# bsg, Basigin, Danio rerio

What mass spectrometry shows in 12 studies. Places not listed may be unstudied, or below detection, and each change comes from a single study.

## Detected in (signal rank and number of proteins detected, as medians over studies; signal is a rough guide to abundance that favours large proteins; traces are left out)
medulla oblongata [no. 260 of 580 (1 study)]
heart atrium [no. 360 of 830 (1 study)]
sperm [no. 860 of 4700 (1 study)]
larval trunk [no. 950 of 5700 (1 study)]
heart [no. 500 of 1200 (1 study)]
telencephalon [no. 390 of 700 (1 study)]
eye [no. 910 of 2700 (1 study)]
endothelial cells [no. 880 of 2000 (1 study)]
larva [no. 860 of 1300 (1 study)]
PAC2 cells [no. 1900 of 6400 (1 study)]
ventricle [no. 1800 of 5000 (1 study)]
liver [no. 2200 of 5200 (1 study)]
embryo [no. 2200 of 3800 (1 study)]
atrium [no. 3500 of 5300 (1 study)]